Heterogeneous nuclear ribonucleoprotein H3 (HNRNPH3) in Canis lupus

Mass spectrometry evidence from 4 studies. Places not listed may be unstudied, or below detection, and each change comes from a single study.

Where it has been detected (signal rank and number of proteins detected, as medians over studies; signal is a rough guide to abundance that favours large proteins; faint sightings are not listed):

* endothelial colony-forming cells: no. 680 of 7200 (1 study)
* mammary tumor: no. 430 of 2000 (1 study)
* MDCK cells (Canis lupus familiaris with Influenza A virus): no. 460 of 1300 (1 study)
* SI-6 cells (Canis lupus familiaris with Influenza A virus): no. 460 of 1300 (1 study)

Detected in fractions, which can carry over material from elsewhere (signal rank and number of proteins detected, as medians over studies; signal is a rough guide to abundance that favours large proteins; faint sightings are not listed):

* jejunum, mucus: no. 870 of 3500 (1 study)
* cecum, mucus: no. 780 of 2700 (1 study)
* proximal colon, mucus: no. 840 of 3200 (1 study)
* ileum, mucus: no. 840 of 3100 (1 study)
* duodenum, mucus: no. 880 of 3300 (1 study)